**Surface-exposed proteins of small extracellular vesicles from human BxPC-3 pancreatic cancer cells incubated in PBS (rows 1–215 of 647)**

Small extracellular vesicles were collected by ultracentrifugation from human BxPC-3 pancreatic cancer cells grown without serum, then incubated in buffer as a control. Proteins on the vesicle surface, the so-called corona, were released by a brief trypsin digestion of intact vesicles and separated from the vesicles by filtration before analysis. The list therefore reflects proteins exposed on or loosely attached to the vesicle surface, not the full vesicle content.

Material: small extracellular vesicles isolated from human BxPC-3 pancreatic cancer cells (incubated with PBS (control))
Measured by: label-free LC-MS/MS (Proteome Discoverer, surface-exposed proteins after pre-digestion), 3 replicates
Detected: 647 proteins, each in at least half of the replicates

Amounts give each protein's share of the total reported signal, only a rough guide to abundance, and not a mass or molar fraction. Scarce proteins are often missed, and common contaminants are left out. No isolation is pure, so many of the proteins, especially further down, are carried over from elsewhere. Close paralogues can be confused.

1. H2BC12, Histone H2B type 1-K [O60814]	11%, usual location: nucleus and chromosome
2. PSME2, Proteasome activator complex subunit 2 [Q9UL46]	4.6%
3. H1-5, Histone H1.5 [P16401]	3.1%, usual location: nucleus and chromosome
4. GANAB, Neutral alpha-glucosidase AB [Q14697]	2.1%, usual location: endoplasmic reticulum and Golgi
5. DSP, Desmoplakin [P15924]	2%, usual location: cell junction and desmosome
6. PRKDC, DNA-dependent protein kinase catalytic subunit [P78527]	1.9%, usual location: nucleus and nucleolus
7. WDR1, WD repeat-containing protein 1 [O75083]	1.9%, usual location: cytoplasm and cytoskeleton
8. PRKCSH, Glucosidase 2 subunit beta [P14314]	1.9%, usual location: endoplasmic reticulum
9. PKM, Pyruvate kinase PKM [P14618]	1.6%, usual location: cytoplasm and nucleus
10. PTGFRN, Prostaglandin F2 receptor negative regulator [Q9P2B2]	1.4%, usual location: endoplasmic reticulum and Golgi
11. ATP1A1, Sodium/potassium-transporting ATPase subunit alpha-1 [P05023]	1.3%, usual location: cell membrane and basolateral cell membrane
12. GAPDH, Glyceraldehyde-3-phosphate dehydrogenase [P04406]	1.2%, usual location: cytoplasm and cytosol
13. PDCD6IP, Programmed cell death 6-interacting protein [Q8WUM4]	1.1%, usual location: cytoplasm and cytosol
14. SLC39A10, Zinc transporter ZIP10 [Q9ULF5]	0.97%, usual location: cell membrane and apical cell membrane
15. HSPA8, Heat shock cognate 71 kDa protein [P11142]	0.93%, usual location: cytoplasm and melanosome
16. ITGB1, Integrin beta-1 [P05556]	0.87%, usual location: cell membrane and cell projection
17. MSN, Moesin [P26038]	0.86%, usual location: cell membrane and cytoplasm
18. H1-0, Histone H1.0 [P07305]	0.76%, usual location: nucleus and chromosome
19. SLC1A5, Neutral amino acid transporter B(0) [Q15758]	0.75%, usual location: cell membrane and melanosome
20. EZR, Ezrin [P15311]	0.72%, usual location: apical cell membrane and cell projection
21. ITGA3, Integrin alpha-3 [P26006]	0.72%, usual location: cell membrane and cell projection
22. CAV1, Caveolin-1 [Q03135]	0.7%, usual location: Golgi and cell membrane
23. H2BC26, Histone H2B type 3-B [Q8N257]	0.68%, usual location: nucleus and chromosome
24. HSPA1B, Heat shock 70 kDa protein 1B [P0DMV9]	0.68%, usual location: cytoplasm and cytoskeleton
25. JUP, Junction plakoglobin [P14923]	0.66%, usual location: cell junction and adherens junction
26. SLC3A2, Amino acid transporter heavy chain SLC3A2 [P08195]	0.64%, usual location: apical cell membrane and cell membrane
27. ANXA2, Annexin A2 [P07355]	0.61%, usual location: secreted and extracellular space
28. TTYH3, Protein tweety homolog 3 [Q9C0H2]	0.6%, usual location: cell membrane
29. CD44, CD44 antigen [P16070]	0.58%, usual location: cell membrane and cell projection
30. ITGB4, Integrin beta-4 [P16144]	0.57%, usual location: cell membrane and cell junction
31. PLEC, Plectin [Q15149]	0.54%, usual location: cytoplasm and cytoskeleton
32. TXN, Thioredoxin [P10599]	0.54%, usual location: nucleus and cytoplasm
33. HSP90AB1, Heat shock protein HSP 90-beta [P08238]	0.47%, usual location: cytoplasm and melanosome
34. G6PD, Glucose-6-phosphate 1-dehydrogenase [P11413]	0.44%, usual location: cytoplasm and cytosol
35. ENO1, Alpha-enolase [P06733]	0.43%, usual location: cytoplasm and cell membrane
36. MYOF, Myoferlin [Q9NZM1]	0.43%, usual location: cell membrane and nucleus
37. MVP, Major vault protein [Q14764]	0.4%, usual location: cytoplasm and nucleus
38. CLTC, Clathrin heavy chain 1 [Q00610]	0.4%, usual location: cytoplasmic vesicle membrane and membrane
39. IGSF8, Immunoglobulin superfamily member 8 [Q969P0]	0.37%, usual location: cell membrane
40. ANXA1, Annexin A1 [P04083]	0.37%, usual location: nucleus and cytoplasm
41. PLXNA1, Plexin-A1 [Q9UIW2]	0.37%, usual location: cell membrane
42. FLII, Protein flightless-1 homolog [Q13045]	0.33%, usual location: nucleus and cytoplasm
43. YWHAZ, 14-3-3 protein zeta/delta [P63104]	0.33%, usual location: cytoplasm and melanosome
44. PGK1, Phosphoglycerate kinase 1 [P00558]	0.32%, usual location: cytoplasm and cytosol
45. H1-2, Histone H1.2 [P16403]	0.32%, usual location: nucleus and chromosome
46. TACSTD2, Tumor-associated calcium signal transducer 2 [P09758]	0.32%, usual location: membrane
47. AGRN, Agrin [O00468]	0.32%, usual location: secreted and extracellular space
48. FASN, Fatty acid synthase [P49327]	0.31%, usual location: cytoplasm and melanosome
49. H3-7, Histone H3-7 [Q5TEC6]	0.31%, usual location: nucleus and chromosome
50. SDCBP, Syntenin-1 [O00560]	0.3%, usual location: cell junction and focal adhesion
51. CFL1, Cofilin-1 [P23528]	0.3%, usual location: nucleus and cytoplasm
52. RPS27A, Ubiquitin-ribosomal protein eS31 fusion protein [P62979]	0.3%, usual location: cytoplasm and nucleus
53. EIF4G1, Eukaryotic translation initiation factor 4 gamma 1 [Q04637]	0.29%, usual location: cytoplasm and nucleus
54. ITGA2, Integrin alpha-2 [P17301]	0.29%, usual location: membrane
55. MACROH2A1, Core histone macro-H2A.1 [O75367]	0.28%, usual location: nucleus and chromosome
56. CTNND1, Catenin delta-1 [O60716]	0.28%, usual location: cell junction and adherens junction
57. SDC4, Syndecan-4 [P31431]	0.28%, usual location: membrane and secreted
58. H1-4, Histone H1.4 [P10412]	0.28%, usual location: nucleus and chromosome
59. SLC7A5, Large neutral amino acids transporter small subunit 1 [Q01650]	0.27%, usual location: apical cell membrane and cell membrane
60. DYNC1H1, Cytoplasmic dynein 1 heavy chain 1 [Q14204]	0.26%, usual location: cytoplasm and cytoskeleton
61. ALDH3A1, Aldehyde dehydrogenase, dimeric NADP-preferring [P30838]	0.25%, usual location: cytoplasm
62. EEF1G, Elongation factor 1-gamma [P26641]	0.25%
63. PDIA3, Protein disulfide-isomerase A3 [P30101]	0.25%, usual location: endoplasmic reticulum and melanosome
64. PPIA, Peptidyl-prolyl cis-trans isomerase A [P62937]	0.24%, usual location: cytoplasm and secreted
65. CTNNA1, Catenin alpha-1 [P35221]	0.24%, usual location: cytoplasm and cytoskeleton
66. S100A6, Protein S100-A6 [P06703]	0.22%, usual location: nucleus and cytoplasm
67. CCT8, T-complex protein 1 subunit theta [P50990]	0.22%, usual location: cytoplasm and cytoskeleton
68. CCT2, T-complex protein 1 subunit beta [P78371]	0.22%, usual location: cytoplasm
69. TFRC, Transferrin receptor protein 1 [P02786]	0.22%, usual location: cell membrane and melanosome
70. CCT4, T-complex protein 1 subunit delta [P50991]	0.21%, usual location: cytoplasm and melanosome
71. PREP, Prolyl endopeptidase [P48147]	0.2%, usual location: cytoplasm
72. PODXL, Podocalyxin [O00592]	0.2%, usual location: apical cell membrane and cell projection
73. CLIC1, Chloride intracellular channel protein 1 [O00299]	0.19%, usual location: nucleus and cytoplasm
74. PROM2, Prominin-2 [Q8N271]	0.19%, usual location: apical cell membrane and basolateral cell membrane
75. EPHA2, Ephrin type-A receptor 2 [P29317]	0.18%, usual location: cell membrane and cell projection
76. TCP1, T-complex protein 1 subunit alpha [P17987]	0.18%, usual location: cytoplasm and cytosol
77. ITGA6, Integrin alpha-6 [P23229]	0.18%, usual location: cell membrane
78. CLU, Clusterin [P10909]	0.17%, usual location: secreted and cytoplasm
79. HSP90AA1, Heat shock protein HSP 90-alpha [P07900]	0.17%, usual location: nucleus and cytoplasm
80. RAB10, Ras-related protein Rab-10 [P61026]	0.15%, usual location: cytoplasmic vesicle membrane and Golgi
81. TUBB4B, Tubulin beta-4B chain [P68371]	0.15%, usual location: cytoplasm and cytoskeleton
82. CCT3, T-complex protein 1 subunit gamma [P49368]	0.15%, usual location: cytoplasm
83. LDHA, L-lactate dehydrogenase A chain [P00338]	0.15%, usual location: cytoplasm
84. PRDX1, Peroxiredoxin-1 [Q06830]	0.15%, usual location: cytoplasm and melanosome
85. CHMP4B, Charged multivesicular body protein 4b [Q9H444]	0.15%, usual location: cytoplasm and cytosol
86. CCT7, T-complex protein 1 subunit eta [Q99832]	0.15%, usual location: cytoplasm
87. FABP5, Fatty acid-binding protein 5 [Q01469]	0.14%, usual location: cytoplasm and nucleus
88. EHD4, EH domain-containing protein 4 [Q9H223]	0.14%, usual location: early endosome membrane and recycling endosome membrane
89. EGFR, Epidermal growth factor receptor [P00533]	0.14%, usual location: cell membrane and endoplasmic reticulum
90. PRSS3, Trypsin-3 [P35030]	0.14%, usual location: secreted
91. BSG, Basigin [P35613]	0.13%, usual location: melanosome and cell membrane
92. PLXNB2, Plexin-B2 [O15031]	0.13%, usual location: cell membrane
93. CCT5, T-complex protein 1 subunit epsilon [P48643]	0.13%, usual location: cytoplasm and cytoskeleton
94. HMGA1, High mobility group protein HMG-I/HMG-Y [P17096]	0.13%, usual location: nucleus and chromosome
95. LSR, Lipolysis-stimulated lipoprotein receptor [Q86X29]	0.13%, usual location: cell membrane and cell junction
96. ANXA11, Annexin A11 [P50995]	0.12%, usual location: cytoplasm and melanosome
97. TGM2, Protein-glutamine gamma-glutamyltransferase 2 [P21980]	0.12%, usual location: cytoplasm and cytosol
98. S100A11, Protein S100-A11 [P31949]	0.12%, usual location: cytoplasm and nucleus
99. NQO1, NAD(P)H dehydrogenase [quinone] 1 [P15559]	0.12%, usual location: cytoplasm and cytosol
100. EEF2, Elongation factor 2 [P13639]	0.12%, usual location: cytoplasm and nucleus
101. FLNA, Filamin-A [P21333]	0.12%, usual location: cytoplasm and cell cortex
102. CCT6A, T-complex protein 1 subunit zeta [P40227]	0.12%, usual location: cytoplasm
103. SLC2A1, Solute carrier family 2, facilitated glucose transporter member 1 [P11166]	0.12%, usual location: cell membrane and melanosome
104. CYFIP1, Cytoplasmic FMR1-interacting protein 1 [Q7L576]	0.12%, usual location: cytoplasm and perinuclear region
105. STAT1, Signal transducer and activator of transcription 1-alpha/beta [P42224]	0.12%, usual location: cytoplasm and nucleus
106. LGALS3BP, Galectin-3-binding protein [Q08380]	0.12%, usual location: secreted and extracellular space
107. CTSD, Cathepsin D [P07339]	0.11%, usual location: lysosome and melanosome
108. RAB14, Ras-related protein Rab-14 [P61106]	0.11%, usual location: recycling endosome and early endosome membrane
109. TSG101, Tumor susceptibility gene 101 protein [Q99816]	0.11%, usual location: cytoplasm and early endosome membrane
110. BASP1, Brain acid soluble protein 1 [P80723]	0.11%, usual location: cell membrane and cell projection
111. MTHFD1, C-1-tetrahydrofolate synthase, cytoplasmic [P11586]	0.11%, usual location: cytoplasm
112. TAX1BP1, Tax1-binding protein 1 [Q86VP1]	0.11%, usual location: cytoplasm and mitochondrion
113. ALDOA, Fructose-bisphosphate aldolase A [P04075]	0.1%, usual location: cytoplasm and myofibril
114. AKR1C3, Aldo-keto reductase family 1 member C3 [P42330]	0.1%, usual location: cytoplasm
115. MYH9, Myosin-9 [P35579]	0.1%, usual location: cytoplasm and cytoskeleton
116. SFN, 14-3-3 protein sigma [P31947]	0.1%, usual location: cytoplasm and nucleus
117. FSCN1, Fascin [Q16658]	0.099%, usual location: cytoplasm and cytosol
118. CTNNB1, Catenin beta-1 [P35222]	0.099%, usual location: cytoplasm and nucleus
119. STOM, Stomatin [P27105]	0.099%, usual location: cell membrane and cytoplasm
120. SND1, Staphylococcal nuclease domain-containing protein 1 [Q7KZF4]	0.098%, usual location: cytoplasm and nucleus
121. AHCY, Adenosylhomocysteinase [P23526]	0.098%, usual location: cytoplasm and melanosome
122. MAPK1, Mitogen-activated protein kinase 1 [P28482]	0.094%, usual location: cytoplasm and cytoskeleton
123. DSG2, Desmoglein-2 [Q14126]	0.094%, usual location: cell membrane and cell junction
124. DIP2B, Disco-interacting protein 2 homolog B [Q9P265]	0.094%, usual location: cell projection and dendrite
125. HSPH1, Heat shock protein 105 kDa [Q92598]	0.093%, usual location: cytoplasm
126. PRSS23, Serine protease 23 [O95084]	0.093%, usual location: secreted
127. CMTM6, CKLF-like MARVEL transmembrane domain-containing protein 6 [Q9NX76]	0.092%, usual location: cell membrane and early endosome membrane
128. SLC16A1, Monocarboxylate transporter 1 [P53985]	0.091%, usual location: cell membrane and basolateral cell membrane
129. S100A2, Protein S100-A2 [P29034]	0.09%
130. SLC7A11, Cystine/glutamate transporter [Q9UPY5]	0.09%, usual location: cell membrane and cell projection
131. CSE1L, Exportin-2 [P55060]	0.087%, usual location: cytoplasm and nucleus
132. SERINC1, Serine incorporator 1 [Q9NRX5]	0.086%, usual location: endoplasmic reticulum
133. NAMPT, Nicotinamide phosphoribosyltransferase [P43490]	0.085%, usual location: nucleus and cytoplasm
134. HSPA5, Endoplasmic reticulum chaperone BiP [P11021]	0.083%, usual location: endoplasmic reticulum and melanosome
135. PSMA1, Proteasome subunit alpha type-1 [P25786]	0.083%, usual location: cytoplasm and nucleus
136. TOP1, DNA topoisomerase 1 [P11387]	0.082%, usual location: nucleus and nucleolus
137. MARCKS, Myristoylated alanine-rich C-kinase substrate [P29966]	0.08%, usual location: cell membrane and cytoplasm
138. DARS1, Aspartate--tRNA ligase, cytoplasmic [P14868]	0.079%, usual location: cytoplasm and cytosol
139. TARS1, Threonine--tRNA ligase 1, cytoplasmic [P26639]	0.079%, usual location: cytoplasm
140. RPS3, Small ribosomal subunit protein uS3 [P23396]	0.079%, usual location: cytoplasm and nucleus
141. NPC1, NPC intracellular cholesterol transporter 1 [O15118]	0.078%, usual location: late endosome membrane and lysosome
142. GPI, Glucose-6-phosphate isomerase [P06744]	0.078%, usual location: cytoplasm and secreted
143. RAB43, Ras-related protein Rab-43 [Q86YS6]	0.077%, usual location: cytoplasmic vesicle and phagosome
144. KRT19, Keratin, type I cytoskeletal 19 [P08727]	0.077%
145. NIBAN2, Protein Niban 2 [Q96TA1]	0.076%, usual location: cytoplasm and cytosol
146. KRT7, KRT7 protein [Q3KNV1]	0.075%
147. XRCC5, X-ray repair cross-complementing protein 5 [P13010]	0.075%, usual location: nucleus and nucleolus
148. IQGAP1, Ras GTPase-activating-like protein IQGAP1 [P46940]	0.074%, usual location: cell membrane and nucleus
149. TKT, Transketolase [P29401]	0.073%
150. S100A14, Protein S100-A14 [Q9HCY8]	0.073%, usual location: cytoplasm
151. TNIP1, TNFAIP3-interacting protein 1 [Q15025]	0.066%, usual location: cytoplasm and nucleus
152. RPS2, Small ribosomal subunit protein uS5 [P15880]	0.066%, usual location: cytoplasm and nucleus
153. SH3GL1, Endophilin-A2 [Q99961]	0.066%, usual location: cytoplasm and early endosome membrane
154. YWHAB, 14-3-3 protein beta/alpha [P31946]	0.065%, usual location: cytoplasm and melanosome
155. FLNB, Filamin-B [O75369]	0.064%, usual location: cytoplasm and cell cortex
156. SLC44A2, Choline transporter-like protein 2 [Q8IWA5]	0.064%, usual location: cell membrane and mitochondrion
157. GPRC5A, Retinoic acid-induced protein 3 [Q8NFJ5]	0.064%, usual location: cell membrane and cytoplasmic vesicle membrane
158. ABCE1, ATP-binding cassette sub-family E member 1 [P61221]	0.063%, usual location: cytoplasm and mitochondrion
159. TGFBI, Transforming growth factor-beta-induced protein ig-h3 [Q15582]	0.063%, usual location: secreted and extracellular space
160. GARS1, Glycine--tRNA ligase [P41250]	0.063%, usual location: cytoplasm and cell projection
161. MYO1B, Unconventional myosin-Ib [O43795]	0.062%
162. HSPG2, Basement membrane-specific heparan sulfate proteoglycan core protein [P98160]	0.061%, usual location: secreted and extracellular space
163. ALB, Albumin [P02768]	0.06%, usual location: secreted
164. MPZL1, Myelin protein zero-like protein 1 [O95297]	0.06%, usual location: membrane
165. TPI1, Triosephosphate isomerase [P60174]	0.059%, usual location: cytoplasm
166. RHOA, Transforming protein RhoA [P61586]	0.059%, usual location: cell membrane and cytoplasm
167. AZGP1, Zinc-alpha-2-glycoprotein [P25311]	0.059%, usual location: secreted
168. EPRS1, Bifunctional glutamate/proline--tRNA ligase [P07814]	0.058%, usual location: cytoplasm and cytosol
169. SRSF1, Serine/arginine-rich splicing factor 1 [Q07955]	0.058%, usual location: cytoplasm and nucleus
170. EFNB1, Ephrin-B1 [P98172]	0.057%, usual location: cell membrane and membrane raft
171. SLC44A1, Choline transporter-like protein 1 [Q8WWI5]	0.057%, usual location: cell membrane and mitochondrion
172. SPINT2, Kunitz-type protease inhibitor 2 [O43291]	0.056%, usual location: cell membrane and cytoplasm
173. F3, Tissue factor [P13726]	0.056%, usual location: membrane and secreted
174. TLN1, Talin-1 [Q9Y490]	0.056%, usual location: cell projection and ruffle membrane
175. ANXA5, Annexin A5 [P08758]	0.055%
176. SQSTM1, Sequestosome-1 [Q13501]	0.055%, usual location: cytoplasmic vesicle and autophagosome
177. PGD, 6-phosphogluconate dehydrogenase, decarboxylating [P52209]	0.055%, usual location: cytoplasm
178. ARRDC1, Arrestin domain-containing protein 1 [Q8N5I2]	0.054%, usual location: cell membrane
179. VPS4B, Vacuolar protein sorting-associated protein 4B [O75351]	0.054%, usual location: late endosome membrane
180. GPC1, Glypican-1 [P35052]	0.054%, usual location: cell membrane and endosome
181. TNFAIP2, Tumor necrosis factor alpha-induced protein 2 [Q03169]	0.053%
182. MYO1D, Unconventional myosin-Id [O94832]	0.053%, usual location: cytoplasm and perikaryon
183. GNG12, Guanine nucleotide-binding protein G(I)/G(S)/G(O) subunit gamma-12 [Q9UBI6]	0.053%, usual location: cell membrane
184. ITGAV, Integrin alpha-V [P06756]	0.052%, usual location: cell membrane and cell junction
185. ALDH1A3, Retinaldehyde dehydrogenase 3 [P47895]	0.052%, usual location: cytoplasm
186. AKR1C2, Aldo-keto reductase family 1 member C2 [P52895]	0.052%, usual location: cytoplasm and cytosol
187. H1-3, Histone H1.3 [P16402]	0.052%, usual location: nucleus and chromosome
188. HSPB1, Heat shock protein beta-1 [P04792]	0.052%, usual location: cytoplasm and nucleus
189. DDX39B, Spliceosome RNA helicase DDX39B [Q13838]	0.051%, usual location: nucleus and cytoplasm
190. EHD1, EH domain-containing protein 1 [Q9H4M9]	0.051%, usual location: recycling endosome membrane and early endosome membrane
191. LAMP1, Lysosome-associated membrane glycoprotein 1 [P11279]	0.051%, usual location: lysosome and endosome membrane
192. CLTA, Clathrin light chain A [P09496]	0.05%, usual location: cytoplasmic vesicle membrane and membrane
193. ARG1, Arginase-1 [P05089]	0.05%, usual location: cytoplasm and cytoplasmic granule
194. LDHB, L-lactate dehydrogenase B chain [P07195]	0.05%, usual location: cytoplasm and mitochondrion
195. MMP14, Matrix metalloproteinase-14 [P50281]	0.05%, usual location: cell membrane and melanosome
196. PRPF19, Pre-mRNA-processing factor 19 [Q9UMS4]	0.05%, usual location: nucleus and nucleoplasm
197. CHMP2A, Charged multivesicular body protein 2a [O43633]	0.05%, usual location: late endosome membrane and nucleus
198. COL17A1, Collagen alpha-1(XVII) chain [Q9UMD9]	0.05%, usual location: cell junction and hemidesmosome
199. EIF2S3, Eukaryotic translation initiation factor 2 subunit 3 [P41091]	0.049%, usual location: cytoplasm and cytosol
200. FERMT3, Fermitin family homolog 3 [Q86UX7]	0.049%, usual location: cell projection and podosome
201. IARS1, Isoleucine--tRNA ligase, cytoplasmic [P41252]	0.049%, usual location: cytoplasm and cytosol
202. ASS1, Argininosuccinate synthase [P00966]	0.049%, usual location: cytoplasm and cytosol
203. NHERF1, Na(+)/H(+) exchange regulatory cofactor NHE-RF1 [O14745]	0.048%, usual location: cytoplasm and apical cell membrane
204. SHMT2, Serine hydroxymethyltransferase, mitochondrial [P34897]	0.048%, usual location: mitochondrion and cytoplasm
205. YES1, Tyrosine-protein kinase Yes [P07947]	0.048%, usual location: cell membrane and cytoplasm
206. NCKAP1, Nck-associated protein 1 [Q9Y2A7]	0.047%, usual location: cell membrane and cell projection
207. TAGLN2, Transgelin-2 [P37802]	0.047%
208. MPZL2, Myelin protein zero-like protein 2 [O60487]	0.046%, usual location: membrane
209. CD9, CD9 antigen [P21926]	0.046%, usual location: cell membrane and membrane
210. DHX9, ATP-dependent RNA helicase A [Q08211]	0.045%, usual location: nucleus and nucleoplasm
211. LMNA, Prelamin-A/C [P02545]	0.045%, usual location: nucleus and nucleoplasm
212. RPSA2, Small ribosomal subunit protein uS2B [A0A8I5KQE6]	0.044%, usual location: cell membrane and cytoplasm
213. APLP2, Amyloid beta precursor like protein 2 [Q06481]	0.044%, usual location: cell membrane and nucleus
214. RPL4, Large ribosomal subunit protein uL4 [P36578]	0.043%, usual location: cytoplasm
215. RALA, Ras-related protein Ral-A [P11233]	0.043%, usual location: cell membrane and cleavage furrow

Vesicle-associated proteins such as PDCD6IP (ALIX), PTGFRN, IGSF8, CD44, caveolin-1 and integrins beta-1, alpha-3 and beta-4 feature prominently, consistent with a small extracellular vesicle preparation. Histones, including H2B and H1 forms, rank near the top, which is common in vesicle preparations from cultured cells and may partly reflect co-isolated chromatin. Epithelial junction proteins such as desmoplakin and plakoglobin fit the epithelial origin of BxPC-3 cells.